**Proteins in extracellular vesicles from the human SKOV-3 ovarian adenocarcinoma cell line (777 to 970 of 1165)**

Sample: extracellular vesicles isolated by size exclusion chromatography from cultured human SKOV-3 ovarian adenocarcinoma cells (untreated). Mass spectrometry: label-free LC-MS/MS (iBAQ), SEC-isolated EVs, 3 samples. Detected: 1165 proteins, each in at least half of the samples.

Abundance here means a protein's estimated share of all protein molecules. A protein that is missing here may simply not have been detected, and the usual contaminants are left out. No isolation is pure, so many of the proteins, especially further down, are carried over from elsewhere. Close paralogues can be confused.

777. Plastin-3 (PLS3)  59 ppm, annotated in: cytoplasm
778. V-type proton ATPase catalytic subunit A (ATP6V1A)  59 ppm, annotated in: cytoplasm and cytosol
779. Carbonic anhydrase 2 (CA2)  59 ppm, annotated in: cytoplasm and cell membrane
780. Collagen alpha-2(IV) chain (COL4A2)  59 ppm, annotated in: secreted and extracellular space
781. General vesicular transport factor p115 (USO1)  59 ppm, annotated in: cytoplasm and cytosol
782. Puromycin-sensitive aminopeptidase (NPEPPS)  59 ppm, annotated in: cytoplasm and cytosol
783. Glucose-6-phosphate isomerase (GPI)  59 ppm, annotated in: cytoplasm and secreted
784. UDP-glucose 4-epimerase (GALE)  59 ppm
785. Ubiquitin domain-containing protein 1 (UBTD1)  58 ppm
786. Plakophilin-3 (PKP3)  58 ppm, annotated in: nucleus and cell junction
787. Multifunctional protein CAD (CAD)  58 ppm, annotated in: cytoplasm and nucleus
788. Guanine nucleotide-binding protein G(i) subunit alpha-1 (GNAI1)  58 ppm, annotated in: nucleus and cytoplasm
789. Neurogenic locus notch homolog protein 2 (NOTCH2)  58 ppm, annotated in: cell membrane and nucleus
790. BAG family molecular chaperone regulator 3 (BAG3)  57 ppm, annotated in: nucleus and cytoplasm
791. Nucleolar protein 56 (NOP56)  57 ppm, annotated in: nucleus and nucleolus
792. DNA topoisomerase 2-alpha (TOP2A)  57 ppm, annotated in: cytoplasm and nucleus
793. Ras suppressor protein 1 (RSU1)  57 ppm
794. Glucose-6-phosphate 1-dehydrogenase (G6PD)  57 ppm, annotated in: cytoplasm and cytosol
795. Kinectin (KTN1)  57 ppm, annotated in: endoplasmic reticulum
796. Sorting nexin-2 (SNX2)  56 ppm, annotated in: early endosome membrane and cell projection
797. Protein tweety homolog 3 (TTYH3)  56 ppm, seen in 2 of 3, annotated in: cell membrane
798. Protein XRP2 (RP2)  56 ppm, annotated in: cell membrane and cell projection
799. Sorting nexin-9 (SNX9)  56 ppm, annotated in: cytoplasmic vesicle membrane and cell membrane
800. Tight junction protein 1 (TJP1)  56 ppm, annotated in: cell membrane and cell junction
801. Glutathione S-transferase omega-1 (GSTO1)  56 ppm, seen in 2 of 3, annotated in: cytoplasm and cytosol
802. Laminin subunit alpha-4 (LAMA4)  56 ppm, annotated in: secreted and extracellular space
803. Golgi membrane protein 1 (GOLM1)  55 ppm, annotated in: Golgi
804. Lysine--tRNA ligase (KARS1)  55 ppm, annotated in: cytoplasm and cytosol
805. Histone H1.10 (H1-10)  55 ppm, annotated in: nucleus and chromosome
806. DNA dC->dU-editing enzyme APOBEC-3B (APOBEC3B)  55 ppm, annotated in: nucleus
807. Protein transport protein Sec31A (SEC31A)  55 ppm, annotated in: cytoplasm and cytoplasmic vesicle
808. Glycine--tRNA ligase (GARS1)  55 ppm, annotated in: cytoplasm and cell projection
809. ATP-dependent 6-phosphofructokinase, liver type (PFKL)  55 ppm, annotated in: cytoplasm
810. Unconventional myosin-XVIIIa (MYO18A)  54 ppm, annotated in: Golgi and cytoplasm
811. Protein Niban 2 (NIBAN2)  54 ppm, annotated in: cytoplasm and cytosol
812. CD99 antigen (CD99)  54 ppm, seen in 2 of 3, annotated in: membrane
813. CD151 antigen (CD151)  54 ppm, annotated in: cell membrane
814. 60S ribosomal export protein NMD3 (NMD3)  53 ppm, annotated in: cytoplasm and nucleus
815. Splicing factor 3B subunit 1 (SF3B1)  53 ppm, annotated in: nucleus
816. Signal transducer and activator of transcription 1-alpha/beta (STAT1)  53 ppm, annotated in: cytoplasm and nucleus
817. Parkinson disease protein 7 (PARK7)  53 ppm, annotated in: cell membrane and cytoplasm
818. UTP--glucose-1-phosphate uridylyltransferase (UGP2)  52 ppm, annotated in: cytoplasm
819. LIM and SH3 domain protein 1 (LASP1)  52 ppm, annotated in: cytoplasm and cell cortex
820. DNA replication licensing factor MCM6 (MCM6)  52 ppm, annotated in: nucleus and chromosome
821. Unconventional myosin-Id (MYO1D)  52 ppm, annotated in: cytoplasm and perikaryon
822. Ubiquitin-like-conjugating enzyme ATG3 (ATG3)  51 ppm, annotated in: cytoplasm
823. Caprin-1 (CAPRIN1)  51 ppm, annotated in: cytoplasm and cytoplasmic ribonucleoprotein granule
824. Serine protease 23 (PRSS23)  51 ppm, annotated in: secreted
825. Endophilin-A2 (SH3GL1/SH3GL2)  51 ppm, annotated in: cytoplasm and early endosome membrane
826. Serine/threonine-protein kinase PAK 2 (PAK2)  50 ppm, annotated in: cytoplasm and nucleus
827. Sodium-coupled neutral amino acid symporter 1 (SLC38A1)  50 ppm, seen in 2 of 3, annotated in: cell membrane
828. Galectin-1 (LGALS1)  50 ppm, annotated in: secreted and extracellular space
829. V-type proton ATPase subunit B, brain isoform (ATP6V1B2)  50 ppm, annotated in: apical cell membrane and melanosome
830. Serine/arginine-rich splicing factor 6 (SRSF6/SRSF4)  50 ppm, seen in 2 of 3, annotated in: nucleus
831. Cullin-associated NEDD8-dissociated protein 1 (CAND1)  50 ppm, annotated in: cytoplasm and nucleus
832. DNA replication licensing factor MCM7 (MCM7)  50 ppm, annotated in: nucleus and chromosome
833. Transcription intermediary factor 1-beta (TRIM28)  50 ppm, annotated in: nucleus
834. Dynamin-2 (DNM2)  49 ppm, annotated in: cytoplasm and cytoskeleton
835. Epidermal growth factor receptor kinase substrate 8-like protein 2 (EPS8L2)  49 ppm, annotated in: cytoplasm and cell projection
836. DNA replication licensing factor MCM3 (MCM3)  49 ppm, annotated in: nucleus and chromosome
837. Probable ATP-dependent RNA helicase DDX6 (DDX6)  49 ppm, annotated in: cytoplasm and p-body
838. Melanotransferrin (MELTF)  49 ppm, annotated in: cell membrane
839. Signal recognition particle subunit SRP68 (SRP68)  49 ppm, annotated in: cytoplasm and nucleus
840. COP9 signalosome complex subunit 6 (COPS6)  49 ppm, annotated in: nucleus and cytoplasm
841. Adenosine kinase (ADK)  48 ppm, annotated in: nucleus and cytoplasm
842. Protein-L-isoaspartate(D-aspartate) O-methyltransferase (PCMT1)  48 ppm, annotated in: cytoplasm and cytosol
843. Ribonuclease inhibitor (RNH1)  48 ppm, annotated in: cytoplasm and nucleus
844. Ragulator complex protein LAMTOR1 (LAMTOR1)  47 ppm, annotated in: lysosome and late endosome membrane
845. Translin (TSN)  47 ppm, annotated in: cytoplasm and nucleus
846. Nascent polypeptide-associated complex subunit alpha, muscle-specific form (NACA)  47 ppm, annotated in: cytoplasm and nucleus
847. Casein kinase II subunit alpha' (CSNK2A2)  47 ppm, annotated in: nucleus and cytoplasm
848. Mechanosensitive cation channel TMEM63B (TMEM63B)  47 ppm, annotated in: cell membrane and endoplasmic reticulum
849. BRO1 domain-containing protein BROX (BROX)  47 ppm, annotated in: nucleus
850. Heterogeneous nuclear ribonucleoprotein L (HNRNPL)  47 ppm, seen in 2 of 3, annotated in: nucleus and nucleoplasm
851. ATPase GET3 (GET3)  47 ppm, annotated in: cytoplasm and endoplasmic reticulum
852. Guanine nucleotide-binding protein-like 1 (GNL1)  47 ppm
853. Helicase MOV-10 (MOV10)  46 ppm, annotated in: cytoplasm and p-body
854. E3 ubiquitin-protein ligase Itchy homolog (ITCH)  46 ppm, annotated in: cell membrane and cytoplasm
855. Protein PML (PML)  46 ppm, annotated in: nucleus and nucleoplasm
856. AP-2 complex subunit alpha-2 (AP2A2)  45 ppm, annotated in: cell membrane and membrane
857. Mitochondrial import receptor subunit TOM34 (TOMM34)  45 ppm, annotated in: cytoplasm and mitochondrion
858. Leucine-rich repeat-containing protein 1 (LRRC1)  45 ppm, annotated in: cytoplasm and membrane
859. Peptidyl-prolyl cis-trans isomerase B (PPIB)  45 ppm, annotated in: virion and endoplasmic reticulum
860. Coagulation factor X (F10)  45 ppm, annotated in: secreted
861. Far upstream element-binding protein 2 (KHSRP)  44 ppm, annotated in: nucleus and cytoplasm
862. Leukocyte elastase inhibitor (SERPINB1)  44 ppm, annotated in: secreted and cytoplasm
863. DNA repair protein RAD50 (RAD50)  44 ppm, annotated in: nucleus and chromosome
864. Periostin (POSTN)  44 ppm, annotated in: Golgi and secreted
865. Heterogeneous nuclear ribonucleoprotein M (HNRNPM)  43 ppm, annotated in: nucleus and nucleolus
866. Matrix metalloproteinase-14 (MMP14)  43 ppm, annotated in: cell membrane and melanosome
867. Glycogen phosphorylase, liver form (PYGL)  43 ppm, annotated in: cytoplasm and cytosol
868. Plakophilin-2 (PKP2)  43 ppm, annotated in: nucleus and cell junction
869. Tryptophan--tRNA ligase, cytoplasmic (WARS1)  43 ppm, annotated in: cytoplasm
870. Importin-5 (IPO5)  43 ppm, annotated in: cytoplasm and nucleus
871. Exportin-5 (XPO5)  42 ppm, annotated in: nucleus and cytoplasm
872. Beta-centractin (ACTR1B)  42 ppm, annotated in: cytoplasm and cytoskeleton
873. Transcriptional activator protein Pur-alpha (PURA)  42 ppm, seen in 2 of 3, annotated in: nucleus
874. Palmitoyltransferase ZDHHC5 (ZDHHC5)  42 ppm, annotated in: cell membrane and synapse
875. Vacuolar protein sorting-associated protein 4B (VPS4B)  42 ppm, annotated in: late endosome membrane
876. Heterogeneous nuclear ribonucleoprotein D-like (HNRNPDL)  41 ppm, annotated in: nucleus and cytoplasm
877. ADP-ribosylation factor-like protein 8A (ARL8A)  41 ppm, annotated in: late endosome membrane and lysosome
878. Kinesin light chain 1 (KLC1)  41 ppm, annotated in: cell projection and growth cone
879. Protein disulfide-isomerase A6 (PDIA6)  41 ppm, annotated in: endoplasmic reticulum and cell membrane
880. Small COPII coat GTPase SAR1B (SAR1B)  40 ppm, annotated in: endoplasmic reticulum and Golgi
881. Serine/threonine-protein phosphatase 4 catalytic subunit (PPP4C)  40 ppm, annotated in: cytoplasm and nucleus
882. DNA replication licensing factor MCM5 (MCM5)  40 ppm, annotated in: nucleus and chromosome
883. Tubulin beta-2A chain (TUBB2A/TUBB2B)  40 ppm, seen in 2 of 3, annotated in: cytoplasm and cytoskeleton
884. Tyrosine-protein kinase receptor UFO (AXL)  40 ppm, annotated in: cell membrane
885. Dynamin-1-like protein (DNM1L)  40 ppm, annotated in: cytoplasm and cytosol
886. Protein kinase C iota type (PRKCI)  40 ppm, annotated in: cytoplasm and membrane
887. SUMO-activating enzyme subunit 1 (SAE1)  40 ppm, annotated in: nucleus
888. Ataxin-10 (ATXN10)  40 ppm, annotated in: cytoplasm and perinuclear region
889. Ran GTPase-activating protein 1 (RANGAP1)  40 ppm, annotated in: cytoplasm and nucleus
890. Calpain-2 catalytic subunit (CAPN2)  40 ppm, annotated in: cytoplasm and cell membrane
891. Dynactin subunit 1 (DCTN1)  40 ppm, annotated in: cytoplasm and cytoskeleton
892. Bone morphogenetic protein 1 (BMP1)  39 ppm, annotated in: Golgi and secreted
893. Vesicle-fusing ATPase (NSF)  39 ppm, annotated in: cytoplasm
894. Ubiquitin carboxyl-terminal hydrolase 5 (USP5)  39 ppm, annotated in: cytoplasm and stress granule
895. Insulin-like growth factor 2 mRNA-binding protein 2 (IGF2BP2)  39 ppm, annotated in: nucleus and cytoplasm
896. Interferon-induced protein with tetratricopeptide repeats 2 (IFIT2)  39 ppm, annotated in: cytoplasm and endoplasmic reticulum
897. Liprin-alpha-1 (PPFIA1)  39 ppm, annotated in: cytoplasm and cell cortex
898. Electron transfer flavoprotein subunit beta (ETFB)  38 ppm, annotated in: mitochondrion
899. Dihydrolipoyllysine-residue succinyltransferase component of 2-oxoglutarate dehydrogenase complex, mitochondrial (DLST)  38 ppm, annotated in: mitochondrion and nucleus
900. Crk-like protein (CRKL)  38 ppm
901. Alpha-aminoadipic semialdehyde dehydrogenase (ALDH7A1)  37 ppm, annotated in: cytoplasm and cytosol
902. Plexin-A1 (PLXNA1)  37 ppm, annotated in: cell membrane
903. Leucine-rich repeat-containing protein 57 (LRRC57)  37 ppm, annotated in: membrane
904. Spermidine synthase (SRM)  37 ppm
905. Zinc finger CCCH domain-containing protein 15 (ZC3H15)  37 ppm, annotated in: cytoplasm and nucleus
906. Glutathione S-transferase LANCL1 (LANCL1)  37 ppm, annotated in: cytoplasm and cell membrane
907. Chromobox protein homolog 5 (CBX5)  36 ppm, seen in 2 of 3, annotated in: nucleus and chromosome
908. Luc7-like protein 3 (LUC7L3)  36 ppm, annotated in: nucleus
909. Alpha-1,3-mannosyl-glycoprotein 2-beta-N-acetylglucosaminyltransferase (MGAT1)  36 ppm, annotated in: Golgi and cytoplasm
910. Protein scribble homolog (SCRIB)  36 ppm, annotated in: cell membrane and cell junction
911. Cell cycle and apoptosis regulator protein 2 (CCAR2)  36 ppm, annotated in: nucleus and cytoplasm
912. DNA-directed RNA polymerase II subunit RPB2 (POLR2B)  36 ppm, annotated in: nucleus
913. Serine/threonine-protein kinase 26 (STK26/STK25)  36 ppm, annotated in: cytoplasm and Golgi
914. RNA-binding protein Raly (RALY)  36 ppm, seen in 2 of 3, annotated in: nucleus
915. Nuclear cap-binding protein subunit 1 (NCBP1)  36 ppm, annotated in: nucleus and cytoplasm
916. Tubulin-specific chaperone D (TBCD)  35 ppm, annotated in: cell junction and tight junction
917. Coatomer subunit epsilon (COPE)  35 ppm, annotated in: cytoplasm and Golgi
918. Glutathione hydrolase 1 proenzyme (GGT1/GGT2P/GGTLC2/…)  35 ppm, annotated in: cell membrane
919. AMP deaminase 2 (AMPD2)  35 ppm
920. Telomerase protein component 1 (TEP1)  35 ppm, annotated in: nucleus and chromosome
921. DNA replication licensing factor MCM2 (MCM2)  34 ppm, annotated in: nucleus and chromosome
922. CTP synthase 1 (CTPS1)  34 ppm, annotated in: cytoplasm and cytosol
923. WD repeat-containing protein 26 (WDR26)  34 ppm, annotated in: cytoplasm and nucleus
924. V-type proton ATPase subunit D (ATP6V1D)  34 ppm, annotated in: membrane and cytoplasmic vesicle
925. Pentraxin-related protein PTX3 (PTX3)  34 ppm, seen in 2 of 3, annotated in: secreted
926. Thioredoxin-like protein 1 (TXNL1)  34 ppm, seen in 2 of 3, annotated in: cytoplasm and nucleus
927. Calnexin (CANX)  34 ppm, annotated in: endoplasmic reticulum and mitochondrion
928. Glutamine--tRNA ligase (QARS1)  33 ppm, annotated in: cytoplasm and cytosol
929. THO complex subunit 7 (THOC7)  33 ppm, seen in 2 of 3, annotated in: cytoplasm and nucleus
930. Lamin-B1 (LMNB1)  33 ppm, annotated in: nucleus
931. Synaptobrevin homolog YKT6 (YKT6)  33 ppm, annotated in: cytoplasm and cytosol
932. Cation-independent mannose-6-phosphate receptor (IGF2R)  33 ppm, annotated in: Golgi and endosome membrane
933. HLA class I histocompatibility antigen, alpha chain E (HLA-E)  33 ppm, seen in 2 of 3, annotated in: cell membrane and Golgi
934. Immunoglobulin superfamily member 3 (IGSF3)  33 ppm, annotated in: membrane
935. Pre-mRNA-processing factor 40 homolog A (PRPF40A)  33 ppm, annotated in: nucleus
936. Gamma-soluble NSF attachment protein (NAPG)  32 ppm, annotated in: membrane and Golgi
937. Hyaluronan and proteoglycan link protein 1 (HAPLN1)  32 ppm, seen in 2 of 3, annotated in: secreted and extracellular space
938. Glutaredoxin-3 (GLRX3)  32 ppm, annotated in: cytoplasm and cytosol
939. Splicing factor U2AF 65 kDa subunit (U2AF2)  32 ppm, annotated in: nucleus
940. Eukaryotic peptide chain release factor subunit 1 (ETF1)  32 ppm, annotated in: cytoplasm
941. Interferon-induced protein with tetratricopeptide repeats 3 (IFIT3)  32 ppm, annotated in: cytoplasm and mitochondrion
942. Sulfhydryl oxidase 1 (QSOX1)  32 ppm, annotated in: Golgi and secreted
943. Structural maintenance of chromosomes protein 3 (SMC3)  31 ppm, annotated in: nucleus and chromosome
944. Transmembrane 9 superfamily member 4 (TM9SF4)  31 ppm, annotated in: membrane and Golgi
945. Golgi apparatus protein 1 (GLG1)  31 ppm, annotated in: Golgi and cytoplasm
946. Antiviral innate immune response effector IFIT1 (IFIT1)  31 ppm, annotated in: cytoplasm
947. Charged multivesicular body protein 3 (CHMP3)  31 ppm, seen in 2 of 3, annotated in: cytoplasm and cytosol
948. Integrin beta-5 (ITGB5)  31 ppm, annotated in: cell membrane
949. Uridine 5'-monophosphate synthase (UMPS)  30 ppm
950. 3-hydroxyacyl-CoA dehydrogenase type-2 (HSD17B10)  30 ppm, annotated in: mitochondrion
951. Fermitin family homolog 1 (FERMT1)  30 ppm, annotated in: cytoplasm and cytoskeleton
952. Hepatocyte growth factor receptor (MET)  30 ppm, annotated in: membrane and secreted
953. ATP-dependent RNA helicase DDX3X (DDX3X/DDX3Y)  30 ppm, annotated in: cell membrane and nucleus
954. Tumor necrosis factor receptor superfamily member 21 (TNFRSF21)  30 ppm, seen in 2 of 3, annotated in: cell membrane
955. Semaphorin-3F (SEMA3F)  29 ppm, annotated in: secreted
956. U5 small nuclear ribonucleoprotein 200 kDa helicase (SNRNP200)  29 ppm, annotated in: nucleus
957. CAP-Gly domain-containing linker protein 1 (CLIP1)  29 ppm, annotated in: cytoplasm and cytoskeleton
958. Guanine nucleotide-binding protein G(q) subunit alpha (GNAQ)  29 ppm, annotated in: cell membrane and Golgi
959. Tumor necrosis factor receptor superfamily member 10B (TNFRSF10B)  29 ppm, annotated in: membrane
960. ATP-dependent RNA helicase DDX1 (DDX1)  28 ppm, annotated in: nucleus and cytoplasm
961. Thymidine kinase, cytosolic (TK1)  28 ppm, seen in 2 of 3, annotated in: cytoplasm
962. Eukaryotic translation initiation factor 4 gamma 1 (EIF4G1)  28 ppm, annotated in: cytoplasm and nucleus
963. Prominin-2 (PROM2)  28 ppm, annotated in: apical cell membrane and basolateral cell membrane
964. Structural maintenance of chromosomes protein 4 (SMC4)  27 ppm, annotated in: nucleus and cytoplasm
965. Suppressor of tumorigenicity 14 protein (ST14)  27 ppm, annotated in: membrane
966. Palmitoyltransferase ZDHHC20 (ZDHHC20)  27 ppm, seen in 2 of 3, annotated in: Golgi and cell membrane
967. Echinoderm microtubule-associated protein-like 4 (EML4)  27 ppm, annotated in: cytoplasm and cytoskeleton
968. Replication protein A 14 kDa subunit (RPA3)  27 ppm, seen in 2 of 3, annotated in: nucleus
969. Importin-11 (IPO11)  27 ppm, annotated in: cytoplasm and nucleus
970. Kinesin light chain 3 (KLC3)  27 ppm, annotated in: cytoplasm and cytoskeleton